Xenopus tropicalis Annexin (anxa3) [A0A8J0T0T0]

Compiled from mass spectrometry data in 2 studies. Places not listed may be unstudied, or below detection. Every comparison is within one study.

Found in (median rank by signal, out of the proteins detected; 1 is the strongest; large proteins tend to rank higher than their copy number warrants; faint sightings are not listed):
  embryo; no. 260 of 1900 (1 study)
  back skin; no. 400 of 2100 (1 study)
  toe tip; no. 480 of 2300 (1 study)
  toe tip with claw; no. 570 of 2100 (1 study)